Caenorhabditis elegans CELE_T12D8.5 – Secreted protein [O45783]

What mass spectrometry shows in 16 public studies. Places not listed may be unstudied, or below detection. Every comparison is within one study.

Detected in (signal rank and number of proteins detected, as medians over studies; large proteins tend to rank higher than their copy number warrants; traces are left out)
adult worm [#280 of 1900 (1 study)]
young adult [#1300 of 4900 (1 study)]
intestine [#1400 of 2100 (1 study)]
whole organism [#2200 of 3800 (5 studies, 1400 to 2400)]
whole body [#3000 of 5100 (3 studies, 290 to 3000)]
whole animal [#3100 of 5200 (2 studies, 2400 to 3700)]

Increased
single whole adult Caenorhabditis elegans worms | adult day 10 vs adult day 1 | 15-fold (n=10)
single whole adult Caenorhabditis elegans worms | adult day 5 vs adult day 1 | 2.5-fold (n=11)
single whole adult Caenorhabditis elegans worms | adult day 10 vs adult day 5 | 5.5-fold (n=10)
whole L1 larvae of Caenorhabditis elegans (wild type N2) | UV-B (60 mJ/cm2, 6 h) vs mock treatment | 2-fold (n=5)
whole L1 larvae of Caenorhabditis elegans lin-52(n771) mutants | UV-B (60 mJ/cm2, 6 h) vs mock treatment | 1.9-fold (n=5)
whole Caenorhabditis elegans worms | ufd-3 mutant vs wild type | 1.5-fold (n=3)
soluble fraction of lysate from non-synchronized hsp-17 deletion Caenorhabditis elegans heated at 37 °C | added Hsp17 vs no added chaperone | 4.2-fold (n=4)
whole adult C. elegans worms | day 5 vs day 1 of adulthood, wild type | 1.6-fold (n=4)
whole adult C. elegans worms | daf-2(e1370) vs wild type, both at day 15 of adulthood | 2.3-fold (n=4)
whole adult Caenorhabditis elegans worms fed E. coli HT115 | adult day 12 vs adult day 2, both control RNAi | 7.6-fold (n=5)
1-day-old adult Caenorhabditis elegans wild-type worms | cisplatin (300 ug/ml, 6 h) vs untreated | 3.9-fold (n=4)
1-day-old adult Caenorhabditis elegans sek-1 mutant worms | cisplatin (300 ug/ml, 6 h) vs untreated, in sek-1 mutants | 2.5-fold (n=4)

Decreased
insoluble fraction of lysate from non-synchronized hsp-17 deletion Caenorhabditis elegans heated at 37 °C | added Sip1 vs no added chaperone | 1.9-fold (n=4)
whole adult Caenorhabditis elegans worms fed E. coli HT115 | ncl-1 RNAi vs control RNAi at adult day 12 | 2-fold (n=5)

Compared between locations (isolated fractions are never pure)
Caenorhabditis elegans | gonad vs intestine, single-worm tissue | quantified only in intestine, 1 worm (n=6)
Caenorhabditis elegans | gonad vs intestine, tissue pooled from five worms | quantified only in intestine, 5 worms (n=4)